== Metabolites in large intestine contents of germ-free C57BL/6J mice (rows 1–223 of 446) ==

Colonic contents were taken from male C57BL/6J germ-free mice that were gavaged with sterile medium and served as uncolonized controls in a study of Eggerthella lenta. Polar metabolites were profiled by hydrophilic interaction LC-MS in positive ion mode.

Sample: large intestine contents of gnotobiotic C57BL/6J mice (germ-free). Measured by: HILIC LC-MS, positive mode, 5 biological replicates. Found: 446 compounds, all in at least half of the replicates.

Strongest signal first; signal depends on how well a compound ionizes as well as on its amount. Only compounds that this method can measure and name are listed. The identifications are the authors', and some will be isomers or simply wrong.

{"rank": 1, "name": "Choline"}
{"rank": 2, "name": "Creatinine"}
{"rank": 3, "name": "LPC 16:0"}
{"rank": 4, "name": "Creatine"}
{"rank": 5, "name": "Arginine"}
{"rank": 6, "name": "Urea"}
{"rank": 7, "name": "Glutamic acid"}
{"rank": 8, "name": "Betaine"}
{"rank": 9, "name": "LPC 18:2"}
{"rank": 10, "name": "Leucine"}
{"rank": 11, "name": "LPC 18:1"}
{"rank": 12, "name": "Lysine"}
{"rank": 13, "name": "Hypoxanthine"}
{"rank": 14, "name": "Glycerophosphocholine"}
{"rank": 15, "name": "N-Carboxyethyl-gamma-aminobutyric acid"}
{"rank": 16, "name": "Carnitine"}
{"rank": 17, "name": "Isoleucine"}
{"rank": 18, "name": "LPC 18:0"}
{"rank": 19, "name": "Glutamine"}
{"rank": 20, "name": "CAR 2:0"}
{"rank": 21, "name": "Phenylalanine"}
{"rank": 22, "name": "Pro-Hyp"}
{"rank": 23, "name": "N6,N6,N6-Trimethyllysine"}
{"rank": 24, "name": "Pro-Ala"}
{"rank": 25, "name": "Threonine"}
{"rank": 26, "name": "Asp-Lys"}
{"rank": 27, "name": "Thiamine"}
{"rank": 28, "name": "Nicotinamide riboside"}
{"rank": 29, "name": "Asp-Gly"}
{"rank": 30, "name": "Histidine"}
{"rank": 31, "name": "7-Methyladenine"}
{"rank": 32, "name": "N-Acetylhistidine"}
{"rank": 33, "name": "Cyclo(His-Pro)"}
{"rank": 34, "name": "Genistein"}
{"rank": 35, "name": "Dimethylarginine"}
{"rank": 36, "name": "Nicotinic acid"}
{"rank": 37, "name": "Val-Ile"}
{"rank": 38, "name": "N2-Acetyllysine"}
{"rank": 39, "name": "Glycitein"}
{"rank": 40, "name": "Asp-Ile"}
{"rank": 41, "name": "4-Guanidinobutyric acid"}
{"rank": 42, "name": "Val-Lys"}
{"rank": 43, "name": "Asp-Glu"}
{"rank": 44, "name": "Methionine"}
{"rank": 45, "name": "Asp-Arg"}
{"rank": 46, "name": "Prolylglycine"}
{"rank": 47, "name": "Ile-Ile"}
{"rank": 48, "name": "7-Methylguanine"}
{"rank": 49, "name": "Pelargonidin"}
{"rank": 50, "name": "9(10)-EpOME"}
{"rank": 51, "name": "Asp-Ser"}
{"rank": 52, "name": "CAR 5:0"}
{"rank": 53, "name": "Asparagine"}
{"rank": 54, "name": "Valyl-Valine"}
{"rank": 55, "name": "1-Methylnicotinamide"}
{"rank": 56, "name": "Pantothenic acid"}
{"rank": 57, "name": "Valine"}
{"rank": 58, "name": "3-Hydroxyoleylcarnitine"}
{"rank": 59, "name": "Histamine"}
{"rank": 60, "name": "Pro-Pro"}
{"rank": 61, "name": "Alanine"}
{"rank": 62, "name": "gamma-Glu-epsilon-Lys"}
{"rank": 63, "name": "Cytosine"}
{"rank": 64, "name": "Tryptophan"}
{"rank": 65, "name": "Gly-Val"}
{"rank": 66, "name": "LPE 18:1"}
{"rank": 67, "name": "LPC O-16:1"}
{"rank": 68, "name": "Pro-Thr"}
{"rank": 69, "name": "Guanine"}
{"rank": 70, "name": "Serine"}
{"rank": 71, "name": "Hydroxyproline"}
{"rank": 72, "name": "LPC 16:1"}
{"rank": 73, "name": "Leu-Pro"}
{"rank": 74, "name": "Citrulline"}
{"rank": 75, "name": "Ile-Lys"}
{"rank": 76, "name": "Pro-Val"}
{"rank": 77, "name": "LPE 16:0"}
{"rank": 78, "name": "Pro-Ser"}
{"rank": 79, "name": "LPE 18:0"}
{"rank": 80, "name": "Inosine"}
{"rank": 81, "name": "Valyl-Threonine"}
{"rank": 82, "name": "Histidyl-Alanine"}
{"rank": 83, "name": "CAR 4:0"}
{"rank": 84, "name": "N6,N6-Dimethyllysine"}
{"rank": 85, "name": "Ile-Arg"}
{"rank": 86, "name": "Val-Glu"}
{"rank": 87, "name": "Methionine sulfoxide"}
{"rank": 88, "name": "LPC 22:6"}
{"rank": 89, "name": "Tyrosine"}
{"rank": 90, "name": "Ala-Leu"}
{"rank": 91, "name": "Ethanolamine"}
{"rank": 92, "name": "Asp-Asp"}
{"rank": 93, "name": "Taurocholic acid"}
{"rank": 94, "name": "Nipecotic acid"}
{"rank": 95, "name": "Leu-Arg"}
{"rank": 96, "name": "Asp-His"}
{"rank": 97, "name": "Methylguanidine"}
{"rank": 98, "name": "Ectoine"}
{"rank": 99, "name": "Lys-Val"}
{"rank": 100, "name": "Pro-Glu"}
{"rank": 101, "name": "Pyroglutamyl-valine"}
{"rank": 102, "name": "LPC 17:0"}
{"rank": 103, "name": "His-Gly"}
{"rank": 104, "name": "Alanyl-lysine"}
{"rank": 105, "name": "Pyroglutamyl-Met"}
{"rank": 106, "name": "5-Methylcytosine"}
{"rank": 107, "name": "N2,N2-Dimethylguanosine"}
{"rank": 108, "name": "Val-Arg"}
{"rank": 109, "name": "Urocanic acid"}
{"rank": 110, "name": "Nicotinamide"}
{"rank": 111, "name": "His-Met"}
{"rank": 112, "name": "Pro-Gln"}
{"rank": 113, "name": "CAR 3:0"}
{"rank": 114, "name": "N-Acetylglutamine"}
{"rank": 115, "name": "His-Leu"}
{"rank": 116, "name": "Betaine aldehyde"}
{"rank": 117, "name": "Linoleoyl ethanolamide"}
{"rank": 118, "name": "Ile-Ser"}
{"rank": 119, "name": "Isocytosine"}
{"rank": 120, "name": "1-Methylguanosine"}
{"rank": 121, "name": "N-Methylglutamic acid"}
{"rank": 122, "name": "Phe-Pro"}
{"rank": 123, "name": "Ile-Pro"}
{"rank": 124, "name": "LPC 14:0"}
{"rank": 125, "name": "Lactose"}
{"rank": 126, "name": "1-Methyladenosine"}
{"rank": 127, "name": "Thr-Ala"}
{"rank": 128, "name": "N6-Methyllysine"}
{"rank": 129, "name": "Pipecolic acid"}
{"rank": 130, "name": "gamma-Glutamylleucine"}
{"rank": 131, "name": "Glycyl-proline"}
{"rank": 132, "name": "PC 16:0_18:2"}
{"rank": 133, "name": "Leu-Lys"}
{"rank": 134, "name": "Ferulic acid methyl ester"}
{"rank": 135, "name": "Arginyl-alanine"}
{"rank": 136, "name": "LPC O-16:0"}
{"rank": 137, "name": "His-Val"}
{"rank": 138, "name": "LPC O-18:1"}
{"rank": 139, "name": "Phe-Ala"}
{"rank": 140, "name": "Guanosine"}
{"rank": 141, "name": "Cyclo(Asn-Pro)"}
{"rank": 142, "name": "Phe-Val"}
{"rank": 143, "name": "CAR 6:0"}
{"rank": 144, "name": "CAR 14:0"}
{"rank": 145, "name": "4,6-Diamino-5-formamidopyrimidine"}
{"rank": 146, "name": "Aspartylglycyllysine"}
{"rank": 147, "name": "Alanyl-isoleucine"}
{"rank": 148, "name": "pyroGlu-Pro"}
{"rank": 149, "name": "CAR 18:2"}
{"rank": 150, "name": "Trigonelline"}
{"rank": 151, "name": "Leu-Gln"}
{"rank": 152, "name": "Gly-Arg"}
{"rank": 153, "name": "Gly-Lys"}
{"rank": 154, "name": "Leu-Glu"}
{"rank": 155, "name": "Deoxycarnitine"}
{"rank": 156, "name": "S-Succinylcysteine"}
{"rank": 157, "name": "His-Ile"}
{"rank": 158, "name": "Gln-Ala"}
{"rank": 159, "name": "Thr-Val"}
{"rank": 160, "name": "Lys-Pro"}
{"rank": 161, "name": "Aminoadipic acid"}
{"rank": 162, "name": "Gly-Pro-Ala"}
{"rank": 163, "name": "His-Pro"}
{"rank": 164, "name": "Adenine"}
{"rank": 165, "name": "N-Methylthreonine"}
{"rank": 166, "name": "His-Thr"}
{"rank": 167, "name": "Lys-Thr"}
{"rank": 168, "name": "Ala-Thr"}
{"rank": 169, "name": "LPC 20:1"}
{"rank": 170, "name": "CAR 12:0"}
{"rank": 171, "name": "Val-Ser"}
{"rank": 172, "name": "Cystine"}
{"rank": 173, "name": "Xylobiose"}
{"rank": 174, "name": "Ile-Ile-Arg"}
{"rank": 175, "name": "CAR 16:0"}
{"rank": 176, "name": "Ergothioneine"}
{"rank": 177, "name": "Ser-Ala"}
{"rank": 178, "name": "Thr-Arg"}
{"rank": 179, "name": "Pro-Lys"}
{"rank": 180, "name": "Aspartic acid"}
{"rank": 181, "name": "S-Sulfocysteine"}
{"rank": 182, "name": "Ser-Val"}
{"rank": 183, "name": "LPC 20:2"}
{"rank": 184, "name": "Malonylcarnitine"}
{"rank": 185, "name": "Agmatine"}
{"rank": 186, "name": "Arginyl-proline"}
{"rank": 187, "name": "CAR 8:0"}
{"rank": 188, "name": "Thr-Thr"}
{"rank": 189, "name": "TRH free acid"}
{"rank": 190, "name": "Phe-Leu"}
{"rank": 191, "name": "Gln-Gln"}
{"rank": 192, "name": "Demethoxycentaureidin 7-O-rutinoside"}
{"rank": 193, "name": "His-Gln"}
{"rank": 194, "name": "Deoxyguanosine"}
{"rank": 195, "name": "Gly-Glu-Arg"}
{"rank": 196, "name": "Thymine"}
{"rank": 197, "name": "Pro-His"}
{"rank": 198, "name": "CAR 4:0;OH"}
{"rank": 199, "name": "Gln-Val"}
{"rank": 200, "name": "Xanthine"}
{"rank": 201, "name": "Leu-Phe"}
{"rank": 202, "name": "Ile-Gln"}
{"rank": 203, "name": "Ala-Asp-Lys"}
{"rank": 204, "name": "Tyr-Ile"}
{"rank": 205, "name": "Thr-Val-Lys"}
{"rank": 206, "name": "CAR 18:1"}
{"rank": 207, "name": "Isovitexin"}
{"rank": 208, "name": "Val-His"}
{"rank": 209, "name": "Ser-Lys"}
{"rank": 210, "name": "Lys-Leu"}
{"rank": 211, "name": "Phe-Lys"}
{"rank": 212, "name": "Taurine"}
{"rank": 213, "name": "Adenosine"}
{"rank": 214, "name": "Phe-Gly"}
{"rank": 215, "name": "Palmitoyl ethanolamide"}
{"rank": 216, "name": "5-(Galactosylhydroxy)-lysine"}
{"rank": 217, "name": "Phe-Arg"}
{"rank": 218, "name": "Glu-Leu"}
{"rank": 219, "name": "Phe-Gln"}
{"rank": 220, "name": "Trp-Ile"}
{"rank": 221, "name": "Gln-Ile-Lys"}
{"rank": 222, "name": "Ala-Leu-Lys"}
{"rank": 223, "name": "Phe-Thr"}

Choline and creatinine lead the list. Lysophosphatidylcholines (LPC 16:0, 18:2, 18:1) and glycerophosphocholine rank relatively high, consistent with phospholipid breakdown products passing along the gut. Soy-derived isoflavones from the chow are also detected.